Title: Mus musculus Ticam2 TIR domain-containing adapter molecule 2

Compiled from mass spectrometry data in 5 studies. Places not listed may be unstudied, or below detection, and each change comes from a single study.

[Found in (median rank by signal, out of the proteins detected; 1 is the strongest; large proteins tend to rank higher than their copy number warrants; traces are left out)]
* peritoneal macrophages — no. 4500 of 6800 (1 study)
* B cells — no. 5000 of 7500 (1 study)

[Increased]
* adenine-induced chronic kidney disease vs control diet, both vehicle-treated, in tibial bone marrow of adult male C57BL/6JCrl mice: 2.7× (n=5)
* LPS (10 ng/ml, 24 h) vs untreated, in bone marrow-derived macrophages differentiated in vitro with M-CSF from C57BL/6J mice: 1.7× (n=4)

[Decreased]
* TLR9 ligand added vs none, in wild-type B cells stimulated with anti-IgM and anti-CD40, in splenic CD23+ B cells from mice, purified and stimulated in vitro: 1.9× (n=4)
* TLR9 ligand added vs none, in Rock1 knockout B cells stimulated with anti-IgM and anti-CD40, in splenic CD23+ B cells from mice, purified and stimulated in vitro: 1.9× (n=4)
* methyl beta-cyclodextrin (6 h) vs vehicle, in membrane fraction of bone marrow cells from INR leukemic mice cultured ex vivo: 1.9× (n=3)